## Plasmodium falciparum Nucleus export protein BRR6, putative (PF3D7_1223200)

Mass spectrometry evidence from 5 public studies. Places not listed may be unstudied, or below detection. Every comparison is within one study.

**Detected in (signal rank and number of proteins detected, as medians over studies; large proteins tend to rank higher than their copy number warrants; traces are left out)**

gametocytes; no. 710 of 4300 (1 study)
cultured cells (Plasmodium falciparum with Homo sapiens); no. 990 of 2500 (1 study)
cultured cells; no. 1600 of 3800 (2 studies, 1400 to 1800)
asexual blood stage (Plasmodium falciparum with Homo sapiens); no. 2100 of 5900 (1 study)

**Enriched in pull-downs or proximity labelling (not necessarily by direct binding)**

rapalog-induced miniTurbo recruitment to PfVAP vs no rapalog — streptavidin pull-downs from Plasmodium falciparum 3D7 blood-stage parasites expressing 2xFKBP-PfVAP and FRB-miniTurbo — 5.5× (n=3)